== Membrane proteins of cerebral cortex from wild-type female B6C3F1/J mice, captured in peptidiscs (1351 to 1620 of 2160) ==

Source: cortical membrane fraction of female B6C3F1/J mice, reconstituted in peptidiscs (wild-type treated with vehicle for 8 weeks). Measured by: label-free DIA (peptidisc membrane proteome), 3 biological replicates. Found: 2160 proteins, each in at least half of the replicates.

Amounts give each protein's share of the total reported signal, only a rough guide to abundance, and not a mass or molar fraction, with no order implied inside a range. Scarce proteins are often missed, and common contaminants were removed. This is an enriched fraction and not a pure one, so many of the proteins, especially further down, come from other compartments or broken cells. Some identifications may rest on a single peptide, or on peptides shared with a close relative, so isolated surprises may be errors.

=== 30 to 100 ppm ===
* Acot11 – Acyl-coenzyme A thioesterase 11 [Q8VHQ9]	usual location: mitochondrion and cytoplasm
* Ank3 – Ankyrin-3 [G5E8K5]	usual location: cytoplasm and cytoskeleton
* Arhgap1 – Rho GTPase-activating protein 1 [Q5FWK3]	usual location: cytoplasm
* Atp13a1 – Endoplasmic reticulum transmembrane helix translocase [Q9EPE9]	usual location: endoplasmic reticulum
* Brinp1 – BMP/retinoic acid-inducible neural-specific protein 1 [Q920P3]	usual location: cytoplasm
* Ca4 – Carbonic anhydrase 4 [Q64444]	usual location: cell membrane
* Clcn7 – H(+)/Cl(-) exchange transporter 7 [O70496]	usual location: lysosome
* Cops2 – COP9 signalosome complex subunit 2 [P61202]	usual location: cytoplasm and nucleus
* Coro2a – Coronin-2A [Q8C0P5]
* Csde1 – Cold shock domain-containing protein E1 [Q91W50]	usual location: cytoplasm and stress granule
* Efr3b – Protein EFR3 homolog B [Q6ZQ18]	usual location: cell membrane and cytoplasm
* Eif3a – Eukaryotic translation initiation factor 3 subunit A [P23116]	usual location: cytoplasm and cytoskeleton
* Eif3c – Eukaryotic translation initiation factor 3 subunit C [Q8R1B4]	usual location: cytoplasm
* Eif5a/Eif5a2 – Eukaryotic translation initiation factor 5A-1 [P63242]	usual location: cytoplasm and nucleus
* Erlin1 – Erlin-1 [Q91X78]	usual location: endoplasmic reticulum
* Gps1 – COP9 signalosome complex subunit 1 [Q99LD4]	usual location: cytoplasm and nucleus
* Gtdc1 – tRNA-queuosine alpha-mannosyltransferase [Q8BW56]	usual location: cytoplasm and nucleus
* Il1rapl1 – Interleukin-1 receptor accessory protein-like 1 [B1ASU0]
* Kif2a – Kinesin-like protein KIF2A [P28740]	usual location: cytoplasm and cytoskeleton
* Mfsd4a – Major facilitator superfamily domain-containing protein 4A [Q6PDC8]	usual location: membrane
* Or10n1 – Olfactory receptor 10N1 [Q60887]	usual location: cell membrane
* Pdcd6ip – Programmed cell death 6-interacting protein [Q9WU78]	usual location: cytoplasm and cytosol
* Pigu – Phosphatidylinositol glycan anchor biosynthesis class U protein [Q3TAA8]
* Plxnb2 – Plexin-B2 [B2RXS4]	usual location: cell membrane
* Ppp2r5c – Serine/threonine-protein phosphatase 2A 56 kDa regulatory subunit gamma isoform [Q60996]	usual location: nucleus and chromosome
* Prps1l1 – Ribose-phosphate diphosphokinase [Q8C5R8]
* Psca – Prostate stem cell antigen [P57096]	usual location: cell membrane
* Ptpn5 – Tyrosine-protein phosphatase non-receptor type 5 [P54830]	usual location: endoplasmic reticulum and cytoplasm
* Rock2 – Rho-associated protein kinase 2 [P70336]	usual location: cytoplasm and cell membrane
* Rps25 – Small ribosomal subunit protein eS25 [P62852]	usual location: cytoplasm
* Slc43a2 – Large neutral amino acids transporter small subunit 4 [Q8CGA3]	usual location: cell membrane and basolateral cell membrane
* Slmap – Sarcolemmal membrane-associated protein [Q3URD3]	usual location: cell membrane and sarcolemma
* Sqstm1 – Sequestosome-1 [Q64337]	usual location: cytoplasmic vesicle and autophagosome
* Surf1 – Surfeit locus protein 1 [P09925]	usual location: mitochondrion
* Trim28 – Transcription intermediary factor 1-beta [Q62318]	usual location: nucleus
* Txn – Thioredoxin [P10639]	usual location: nucleus and cytoplasm
* Uba1 – Ubiquitin-like modifier-activating enzyme 1 [Q02053]	usual location: cytoplasm and mitochondrion
* Uqcr11 – Cytochrome b-c1 complex subunit 10 [Q9CPX8]	usual location: mitochondrion

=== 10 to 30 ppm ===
* Abcb9 – ABC-type oligopeptide transporter ABCB9 [Q9JJ59]	usual location: lysosome
* Ablim2 – Actin-binding LIM protein 2 [Q8BL65]	usual location: cytoplasm
* Ace – Angiotensin-converting enzyme [P09470]	usual location: cell membrane and cytoplasm
* Acot13 – Acyl-coenzyme A thioesterase 13 [Q9CQR4]	usual location: cytoplasm and cytosol
* Ahctf1 – DNA repair protein REV1 [Q7TN74]
* Ahcyl2 – Putative adenosylhomocysteinase 3 [Q68FL4]	usual location: cytoplasm and microsome
* Aimp2 – Aminoacyl tRNA synthase complex-interacting multifunctional protein 2 [Q8R010]	usual location: cytoplasm and cytosol
* Alb – Albumin [P07724]	usual location: secreted
* Ano10 – Anoctamin-10 [Q8BH79]	usual location: cell membrane
* Anpep – Aminopeptidase N [P97449]	usual location: cell membrane
* Aplp1 – Amyloid beta precursor like protein 1 [Q03157]	usual location: cell membrane and cytoplasm
* Apool – MICOS complex subunit Mic27 [Q78IK4]	usual location: mitochondrion
* Appl1 – DCC-interacting protein 13-alpha [Q8K3H0]	usual location: early endosome membrane and nucleus
* Arf6 – ADP-ribosylation factor 6 [P62331]	usual location: cytoplasm and cytosol
* Arfgef1 – Brefeldin A-inhibited guanine nucleotide-exchange protein 1 [G3X9K3]	usual location: cytoplasm and perinuclear region
* Asah1 – Acid ceramidase [Q9WV54]	usual location: lysosome and secreted
* Asic1 – Acid-sensing ion channel 1 [Q6NXK8]	usual location: cell membrane and postsynaptic cell membrane
* Ass1 – Argininosuccinate synthase [P16460]	usual location: cytoplasm and cytosol
* Atad3a – ATPase family AAA domain-containing protein 3A [Q925I1]	usual location: mitochondrion
* Atp2c1 – Calcium-transporting ATPase type 2C member 1 [Q80XR2]	usual location: Golgi
* Atp6v1g1 – V-type proton ATPase subunit G 1 [Q9CR51]	usual location: apical cell membrane
* Bcap29 – B-cell receptor-associated protein 29 [Q61334]	usual location: endoplasmic reticulum
* Bcas3 – BCAS3 microtubule associated cell migration factor [Q8CCN5]	usual location: nucleus and cytoplasm
* Bmpr2 – Bone morphogenetic protein receptor type-2 [O35607]	usual location: cell membrane
* Bsn – Protein bassoon [O88737]	usual location: cytoplasm and presynaptic active zone
* Bst1 – ADP-ribosyl cyclase/cyclic ADP-ribose hydrolase 2 [Q64277]	usual location: cell membrane
* C1qtnf12 – Adipolin [Q8R2Z0]	usual location: secreted
* Cacna1a – Voltage-dependent P/Q-type calcium channel subunit alpha-1A [P97445]	usual location: cell membrane
* Cacna1b – Voltage-dependent N-type calcium channel subunit alpha-1B [O55017]	usual location: membrane
* Cacng2 – Voltage-dependent calcium channel gamma-2 subunit [O88602]	usual location: membrane and synapse
* Capza1 – F-actin-capping protein subunit alpha-1 [P47753]	usual location: cytoplasm and cytoskeleton
* Carm1 – Histone-arginine methyltransferase CARM1 [Q9WVG6]	usual location: nucleus and cytoplasm
* Caskin1 – Caskin-1 [Q6P9K8]	usual location: cytoplasm
* Ccar2 – Cell cycle and apoptosis regulator protein 2 [Q8VDP4]	usual location: nucleus and cytoplasm
* Ccdc22 – Coiled-coil domain-containing protein 22 [Q9JIG7]	usual location: endosome and cytoplasm
* Ccdc51 – Mitochondrial potassium channel [Q3URS9]	usual location: mitochondrion
* Cd209e – CD209 antigen-like protein E [Q91ZW7]	usual location: membrane
* Cdh11 – Cadherin-11 [P55288]	usual location: cell membrane
* Cdh16 – Cadherin-16 [O88338]	usual location: cell membrane
* Chchd2 – Coiled-coil-helix-coiled-coil-helix domain-containing protein 2 [Q9D1L0]	usual location: nucleus and mitochondrion
* Chmp6 – Charged multivesicular body protein 6 [P0C0A3]	usual location: endomembrane system and endosome membrane
* Cldn12 – Claudin-12 [Q9ET43]	usual location: cell junction and tight junction
* Clptm1l – Lipid scramblase CLPTM1L [Q8BXA5]	usual location: endoplasmic reticulum
* Cntnap5a – Contactin-associated protein like 5-1 [Q0V8T9]	usual location: membrane
* Cops8 – COP9 signalosome complex subunit 8 [Q8VBV7]	usual location: cytoplasm and nucleus
* Cpm – Carboxypeptidase M [Q80V42]	usual location: cell membrane
* Cpne1 – Copine-1 [Q8C166]	usual location: nucleus and cytoplasm
* Cr1l – Complement component receptor 1-like protein [Q64735]	usual location: membrane
* Dagla – Diacylglycerol lipase-alpha [Q6WQJ1]	usual location: cell membrane and cell projection
* Dcaf8 – DDB1- and CUL4-associated factor 8 [Q8N7N5]	usual location: nucleus and cytoplasm
* Dgkb – Diacylglycerol kinase beta [Q6NS52]	usual location: postsynaptic cell membrane and cell membrane
* Dgkq – Diacylglycerol kinase theta [Q6P5E8]	usual location: cytoplasm and cytosol
* Dhx9 – ATP-dependent RNA helicase A [O70133]	usual location: nucleus and nucleoplasm
* Dip2b – Disco-interacting protein 2 homolog B [Q3UH60]	usual location: cell projection and dendrite
* Dmac1 – Distal membrane-arm assembly complex protein 1 [Q9CQ00]	usual location: mitochondrion
* Doc2a – Double C2-like domain-containing protein alpha [Q7TNF0]	usual location: cytoplasmic vesicle and secretory vesicle
* Dpp3 – Dipeptidyl peptidase 3 [Q99KK7]	usual location: cytoplasm and cytosol
* Eif3l – Eukaryotic translation initiation factor 3 subunit L [Q8QZY1]	usual location: cytoplasm
* Elfn2 – Protein phosphatase 1 regulatory subunit 29 [Q68FM6]	usual location: membrane
* Enpp5 – Ectonucleotide pyrophosphatase/phosphodiesterase family member 5 [Q9EQG7]	usual location: secreted and membrane
* Erc2 – ERC protein 2 [Q6PH08]	usual location: cytoplasm and synapse
* Ergic2 – Endoplasmic reticulum-Golgi intermediate compartment protein 2 [Q9CR89]	usual location: endoplasmic reticulum and Golgi
* Exoc1 – Exocyst complex component 1 [Q8R3S6]	usual location: midbody and midbody ring
* Exoc2 – Exocyst complex component 2 [Q9D4H1]	usual location: midbody and midbody ring
* Fads2 – Acyl-CoA 6-desaturase [Q9Z0R9]	usual location: endoplasmic reticulum
* Fam234a – Protein FAM234A [Q8C0Z1]	usual location: membrane
* Fam98b – Protein FAM98B [Q80VD1]	usual location: nucleus and cytoplasm
* Fcsk – L-fucose kinase [Q7TMC8]
* Flot2 – Flotillin-2 [Q60634]	usual location: cell membrane and membrane
* Foxl1 – Forkhead box protein L1 [Q64731]	usual location: nucleus
* Gaa – Lysosomal alpha-glucosidase [P70699]	usual location: lysosome
* Gabra3 – Gamma-aminobutyric acid receptor subunit alpha-3 [P26049]	usual location: postsynaptic cell membrane and cell membrane
* Ganab – Neutral alpha-glucosidase AB [Q8BHN3]	usual location: endoplasmic reticulum and Golgi
* Gars1 – Glycine--tRNA ligase [Q9CZD3]	usual location: cytoplasm and mitochondrion
* Gfra2 – GDNF family receptor alpha-2 [O08842]	usual location: cell membrane
* Gjc3 – Gap junction gamma-3 protein [Q921C1]	usual location: cell membrane and cell junction
* Gm56451 – Predicted gene, 56451 [A0A338P6I9]
* Gmps – GMP synthase [glutamine-hydrolyzing] [Q3THK7]	usual location: cytoplasm and cytosol
* Gpaa1 – GPI-anchor transamidase component GPAA1 [Q9WTK3]	usual location: endoplasmic reticulum
* Gpc4 – Glypican-4 [P51655]	usual location: cell membrane and secreted
* Gpd1l – Glycerol-3-phosphate dehydrogenase 1-like protein [Q3ULJ0]	usual location: cytoplasm
* Grm8 – Metabotropic glutamate receptor 8 [P47743]	usual location: cell membrane
* Gsk3b – Glycogen synthase kinase-3 beta [Q9WV60]	usual location: cytoplasm and nucleus
* Gstp1 – Glutathione S-transferase P 1 [P19157]	usual location: cytoplasm and mitochondrion
* Hax1 – HCLS1-associated protein X-1 [O35387]	usual location: mitochondrion and endoplasmic reticulum
* Hccs – Holocytochrome c-type synthase [P53702]	usual location: mitochondrion and membrane
* Hexa – Beta-hexosaminidase subunit alpha [P29416]	usual location: lysosome
* Idi2 – Isopentenyl-diphosphate delta-isomerase 2 [Q8BFZ6]	usual location: peroxisome
* Igf2r – Cation-independent mannose-6-phosphate receptor [Q07113]	usual location: Golgi and endosome membrane
* Ighm – Immunoglobulin heavy constant mu [P01872]	usual location: secreted and cell membrane
* Itm2b – Integral membrane protein 2B [O89051]	usual location: Golgi and cell membrane
* Itpka – Inositol-trisphosphate 3-kinase A [Q8R071]	usual location: cytoplasm and cytoskeleton
* Kcnc2 – Voltage-gated potassium channel KCNC2 [Q14B80]	usual location: cell membrane and membrane
* Kcnd3 – A-type voltage-gated potassium channel KCND3 [Q9Z0V1]	usual location: cell membrane and sarcolemma
* Kif1a – Kinesin-like protein KIF1A [P33173]	usual location: cytoplasm and cytoskeleton
* Ky – Kyphoscoliosis peptidase [Q8C8H8]	usual location: cytoplasm and cytoskeleton
* Lamp2 – Lysosome-associated membrane glycoprotein 2 [P17047]	usual location: lysosome and endosome membrane
* Lamtor2 – Ragulator complex protein LAMTOR2 [Q9JHS3]	usual location: late endosome membrane and lysosome
* Lamtor5 – Ragulator complex protein LAMTOR5 [Q9D1L9]	usual location: lysosome and cytoplasm
* Lin7b – Protein lin-7 homolog B [O88951]	usual location: cell membrane and basolateral cell membrane
* Lman1l – Protein ERGIC-53-like [Q8VCD3]	usual location: endoplasmic reticulum
* Lmnb1 – Lamin-B1 [P14733]	usual location: nucleus
* Lmnb2 – Lamin-B2 [P21619]	usual location: nucleus
* Lrfn4 – Leucine-rich repeat and fibronectin type-III domain-containing protein 4 [Q80XU8]	usual location: membrane
* Lrrc4c – Leucine-rich repeat-containing protein 4C [Q8C031]	usual location: postsynaptic cell membrane
* Lrrc57 – Leucine-rich repeat-containing protein 57 [Q9D1G5]	usual location: membrane
* Lrrc8b – Volume-regulated anion channel subunit LRRC8B [Q5DU41]	usual location: cell membrane and endoplasmic reticulum
* Mink1 – Misshapen-like kinase 1 [Q9JM52]	usual location: cytoplasm and postsynaptic density
* Mogs – Mannosyl-oligosaccharide glucosidase [Q80UM7]	usual location: endoplasmic reticulum
* Mpp1 – 55 kDa erythrocyte membrane protein [P70290]	usual location: cell membrane and cell projection
* Mtmr1 – Phosphatidylinositol-3-phosphate phosphatase MTMR1 [Q9Z2C4]	usual location: cell membrane and cytoplasm
* Mtor – Serine/threonine-protein kinase mTOR [Q9JLN9]	usual location: lysosome and endoplasmic reticulum
* Myh9 – Myosin-9 [Q8VDD5]	usual location: cytoplasm and cytoskeleton
* Nat8l – N-acetylaspartate synthetase [Q3UGX3]	usual location: cytoplasm and microsome membrane
* Npc1 – NPC intracellular cholesterol transporter 1 [O35604]	usual location: late endosome membrane and lysosome
* Nras – GTPase NRas [P08556]	usual location: cell membrane and Golgi
* Ocrl – Inositol polyphosphate 5-phosphatase OCRL [Q6NVF0]	usual location: cytoplasmic vesicle and phagosome membrane
* Osbpl9 – Oxysterol-binding protein-related protein 9 [A2A8Z1]	usual location: late endosome membrane and Golgi
* Otub1 – Ubiquitin thioesterase OTUB1 [Q7TQI3]	usual location: cytoplasm
* P2ry12 – P2Y purinoceptor 12 [Q9CPV9]	usual location: cell membrane
* Pak1 – Serine/threonine-protein kinase PAK 1 [O88643]	usual location: cytoplasm and cell junction
* Pakap – PALM2-AKAP2 fusion protein [O54931]	usual location: apical cell membrane
* Pdia6 – Protein disulfide-isomerase A6 [Q922R8]	usual location: endoplasmic reticulum and cell membrane
* Pik3c3 – Phosphatidylinositol 3-kinase catalytic subunit type 3 [Q6PF93]	usual location: midbody and late endosome
* Pitpnm1 – Membrane-associated phosphatidylinositol transfer protein 1 [O35954]	usual location: cytoplasm and Golgi
* Plgrkt – Plasminogen receptor (KT) [Q9D3P8]	usual location: cell membrane
* Plppr1 – Phospholipid phosphatase-related protein type 1 [Q8BFZ2]	usual location: cell membrane and cell projection
* Plscr3 – Phospholipid scramblase 3 [Q9JIZ9]	usual location: mitochondrion and nucleus
* Plxdc1 – Plexin domain-containing protein 1 [Q91ZV7]	usual location: cell membrane and cell junction
* Plxnb1 – Plexin-B1 [Q8CJH3]	usual location: cell membrane
* Ppp1cc – Serine/threonine-protein phosphatase PP1-gamma catalytic subunit [P63087]	usual location: cytoplasm and nucleus
* Ppp2ca – Serine/threonine-protein phosphatase 2A catalytic subunit alpha isoform [P63330]	usual location: cytoplasm and nucleus
* Ppp2r5e – Serine/threonine-protein phosphatase 2A 56 kDa regulatory subunit epsilon isoform [Q61151]	usual location: cytoplasm
* Ppt1 – Palmitoyl-protein thioesterase 1 [O88531]	usual location: lysosome and secreted
* Prkag2 – 5'-AMP-activated protein kinase subunit gamma-2 [Q91WG5]
* Prkar1a – cAMP-dependent protein kinase type I-alpha regulatory subunit [Q9DBC7]	usual location: cell membrane
* Prorsd1 – Prolyl-tRNA synthetase associated domain-containing protein 1 [Q9D820]
* Prr11 – Proline-rich protein 11 [Q8BHE0]	usual location: cytoplasm
* Psen1 – Presenilin-1 [P49769]	usual location: endoplasmic reticulum and Golgi
* Psmd5 – 26S proteasome non-ATPase regulatory subunit 5 [Q8BJY1]
* Psmd9 – 26S proteasome non-ATPase regulatory subunit 9 [Q9CR00]
* Ptprn – Receptor-type tyrosine-protein phosphatase-like N [Q60673]	usual location: membrane and cytoplasmic vesicle
* Purb – Transcriptional regulator protein Pur-beta [O35295]	usual location: nucleus
* Q9CYS6 – Uncharacterized protein C2orf72 homolog
* Rab24 – Ras-related protein Rab-24 [P35290]	usual location: cytoplasm and cytosol
* Rab39b – Ras-related protein Rab-39B [Q8BHC1]	usual location: cell membrane and cytoplasmic vesicle membrane
* Rab8b – Ras-related protein Rab-8B [P61028]	usual location: cell membrane and cytoplasmic vesicle
* Rab9b – Ras-related protein Rab-9B [Q8BHH2]	usual location: cell membrane and cytoplasmic vesicle
* Ralgapb – Ral GTPase-activating protein subunit beta [Q8BQZ4]
* Ranbp9 – Ran-binding protein 9 [P69566]	usual location: cytoplasm and cell membrane
* Rap1b – Ras-related protein Rap-1b [Q99JI6]	usual location: cell membrane and cytoplasm
* Rap1gds1 – Rap1 GTPase-GDP dissociation stimulator 1 [E9Q912]	usual location: cytoplasm and cytosol
* Reep1 – Receptor expression-enhancing protein 1 [Q8BGH4]	usual location: membrane and mitochondrion
* Relch – RAB11-binding protein RELCH [Q148V7]	usual location: recycling endosome and Golgi
* Rpl11 – Large ribosomal subunit protein uL5 [Q9CXW4]	usual location: nucleus and nucleolus
* Rpl23 – Large ribosomal subunit protein uL14 [P62830]	usual location: cytoplasm
* Rpl23a – Large ribosomal subunit protein uL23 [P62751]	usual location: cytoplasm and nucleus
* Rps12 – Small ribosomal subunit protein eS12 [P63323]	usual location: nucleus and nucleolus
* Rps23 – Small ribosomal subunit protein uS12 [P62267]	usual location: cytoplasm and cytosol
* Rusf1 – RUS family member 1 [A0A0R4J0B5]
* Rwdd3 – RWD domain-containing protein 3 [Q8VIL2]	usual location: nucleus and cytoplasm
* S1pr1 – Sphingosine 1-phosphate receptor 1 [O08530]	usual location: cell membrane and endosome
* S1pr3 – Sphingosine 1-phosphate receptor 3 [Q9Z0U9]	usual location: cell membrane
* Scn1a – Sodium channel protein type 1 subunit alpha [A2APX8]	usual location: cell membrane
* Sdr39u1 – Epimerase family protein SDR39U1 [Q5M8N4]
* Sec11a – Signal peptidase complex catalytic subunit SEC11A [Q9R0P6]	usual location: endoplasmic reticulum
* Sec23ip – SEC23-interacting protein [Q6NZC7]	usual location: cytoplasmic vesicle and copii-coated vesicle membrane
* Sec62 – Translocation protein SEC62 [Q8BU14]	usual location: endoplasmic reticulum
* Selplg – P-selectin glycoprotein ligand 1 [Q3TA56]
* Serbp1 – SERPINE1 mRNA-binding protein 1 [Q9CY58]	usual location: cytoplasm and nucleus
* Serinc3 – Serine incorporator 3 [Q9QZI9]	usual location: cell membrane and Golgi
* Slc15a2 – Solute carrier family 15 member 2 [Q9ES07]	usual location: apical cell membrane and cytoplasmic vesicle
* Slc18a2 – Synaptic vesicular amine transporter [Q8BRU6]	usual location: cytoplasmic vesicle and secretory vesicle
* Slc19a3 – Thiamine transporter 2 [Q99PL8]	usual location: membrane
* Slc25a20 – Mitochondrial carnitine/acylcarnitine carrier protein [Q9Z2Z6]	usual location: mitochondrion
* Slc25a31 – ADP/ATP translocase 4 [Q3V132]	usual location: mitochondrion and membrane
* Slc30a9 – Proton-coupled zinc antiporter SLC30A9, mitochondrial [Q5IRJ6]	usual location: mitochondrion and nucleus
* Slc38a1 – Sodium-coupled neutral amino acid symporter 1 [Q8K2P7]	usual location: cell membrane
* Slc38a2 – Sodium-coupled neutral amino acid symporter 2 [Q8CFE6]	usual location: cell membrane
* Slc39a14 – Metal cation symporter ZIP14 [Q75N73]	usual location: cell membrane and apical cell membrane
* Slc4a3 – Anion exchange protein 3 [P16283]	usual location: cell membrane
* Slc6a2 – Sodium-dependent noradrenaline transporter [O55192]	usual location: cell membrane and cell projection
* Slc6a4 – Sodium-dependent serotonin transporter [Q60857]	usual location: cell membrane and endomembrane system
* Slitrk1 – SLIT and NTRK-like protein 1 [Q810C1]	usual location: membrane and secreted
* Snrpe – Small nuclear ribonucleoprotein E [P62305]	usual location: cytoplasm and cytosol
* Snx4 – Sorting nexin-4 [Q91YJ2]	usual location: early endosome and early endosome membrane
* Spryd7 – SPRY domain-containing protein 7 [Q3TFQ1]
* Srp14 – Signal recognition particle 14 kDa protein [A2AUM6]
* Srr – Serine racemase [Q9QZX7]
* Stk38 – Serine/threonine-protein kinase 38 [Q91VJ4]	usual location: nucleus and cytoplasm
* Strn4 – Striatin-4 [P58404]	usual location: cytoplasm and membrane
* Stx8 – Syntaxin-8 [O88983]	usual location: membrane
* Stxbp3 – Syntaxin-binding protein 3 [Q60770]	usual location: cytoplasm and cytosol
* Svop – Synaptic vesicle 2-related protein [Q8BFT9]	usual location: cytoplasmic vesicle and secretory vesicle
* Syn3 – Synapsin-3 [Q8JZP2]	usual location: cytoplasmic vesicle and secretory vesicle
* Synpo – Synaptopodin [Q8CC35]	usual location: cytoplasm and cytoskeleton
* Tanc1 – Protein TANC1 [Q0VGY8]	usual location: postsynaptic density
* Tbc1d17 – TBC1 domain family member 17 [Q8BYH7]	usual location: cytoplasmic vesicle and autophagosome
* Terf2ip – Telomeric repeat-binding factor 2-interacting protein 1 [Q91VL8]	usual location: nucleus and cytoplasm
* Tex101 – TEX101 transcript 1 [Q076U5]
* Timm22 – Mitochondrial import inner membrane translocase subunit Tim22 [Q9CQ85]	usual location: mitochondrion
* Tln2 – Talin-2 [A0A1L1SQ51]
* Tmem245 – Transmembrane protein 245 [B1AZA5]	usual location: membrane
* Tmem9 – Proton-transporting V-type ATPase complex assembly regulator TMEM9 [Q9CR23]	usual location: lysosome and late endosome membrane
* Tmem9b – Transmembrane protein 9B [Q9JJR8]	usual location: lysosome and early endosome membrane
* Tmppe – Transmembrane protein with metallophosphoesterase domain [D3Z286]
* Tpbg – Trophoblast glycoprotein [Q9Z0L0]	usual location: cell membrane
* Tprg1l – Tumor protein p63-regulated gene 1-like protein [Q9DBS2]	usual location: cytoplasmic vesicle and secretory vesicle
* Trappc1 – Trafficking protein particle complex subunit 1 [Q5NCF2]	usual location: Golgi and endoplasmic reticulum
* Trappc11 – Trafficking protein particle complex subunit 11 [B2RXC1]	usual location: Golgi
* Trappc12 – Trafficking protein particle complex subunit 12 [Q8K2L8]	usual location: endoplasmic reticulum and nucleus
* Trappc5 – Trafficking protein particle complex subunit 5 [Q9CQA1]	usual location: Golgi and endoplasmic reticulum
* Trappc8 – Trafficking protein particle complex 8 [A0A286YCX6]
* Trim2 – Tripartite motif-containing protein 2 [Q9ESN6]	usual location: cytoplasm
* Trim3 – Tripartite motif-containing protein 3 [Q9R1R2]	usual location: cytoplasm and early endosome
* Trpv2 – Transient receptor potential cation channel subfamily V member 2 [Q9WTR1]	usual location: cell membrane and cytoplasm
* Tspan14 – Tetraspanin-14 [Q8QZY6]	usual location: cell membrane
* Tusc3 – Dolichyl-diphosphooligosaccharide--protein glycosyltransferase subunit TUSC3 [Q8BTV1]	usual location: endoplasmic reticulum
* Txnl1 – Thioredoxin-like protein 1 [Q8CDN6]	usual location: cytoplasm and nucleus
* Ube2o – (E3-independent) E2 ubiquitin-conjugating enzyme UBE2O [Q6ZPJ3]	usual location: cytoplasm and nucleus
* Uggt1 – UDP-glucose:glycoprotein glucosyltransferase 1 [Q6P5E4]	usual location: endoplasmic reticulum
* Upf1 – Regulator of nonsense transcripts 1 [Q9EPU0]	usual location: cytoplasm and p-body
* Usp15 – Ubiquitin carboxyl-terminal hydrolase 15 [Q8R5H1]	usual location: cytoplasm and nucleus
* Vcan – Versican core protein [Q62059]	usual location: secreted and extracellular space
* Vkorc1l1 – Vitamin K epoxide reductase complex subunit 1-like protein 1 [Q6TEK5]	usual location: endoplasmic reticulum
* Vma21 – Vacuolar ATPase assembly integral membrane protein Vma21 [Q78T54]	usual location: endoplasmic reticulum and cytoplasmic vesicle
* Vps13a – Intermembrane lipid transfer protein VPS13A [Q5H8C4]	usual location: mitochondrion and endoplasmic reticulum
* Vps16 – Vacuolar protein sorting-associated protein 16 homolog [G3X8X7]
* Vps53 – Vacuolar protein sorting-associated protein 53 homolog [Q8CCB4]	usual location: Golgi and endosome membrane
* Wdfy1 – WD repeat and FYVE domain-containing protein 1 [E9Q4P1]	usual location: early endosome
* Wdr20 – WD repeat-containing protein 20 [Q3UWE6]
* Ykt6 – Synaptobrevin homolog YKT6 [Q9CQW1]	usual location: cytoplasm and cytosol